# Candida albicans PXP2 – Acyl-coenzyme A oxidase

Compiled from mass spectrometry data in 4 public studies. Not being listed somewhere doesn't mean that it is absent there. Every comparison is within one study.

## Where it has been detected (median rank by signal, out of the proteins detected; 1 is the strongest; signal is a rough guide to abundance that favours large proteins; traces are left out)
bone marrow-derived macrophages (Mus musculus with Candida albicans)  rank 4000 of 9300 (1 study)
cultured cells  rank 2800 of 4300 (1 study)

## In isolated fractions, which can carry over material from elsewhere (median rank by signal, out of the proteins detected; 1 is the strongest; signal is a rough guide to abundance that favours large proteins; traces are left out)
cultured cells, mitochondria  rank 120 of 2000 (1 study)

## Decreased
Lee medium vs YNB minimal medium, in Candida albicans SC5314 cells: 4.6-fold (n=4)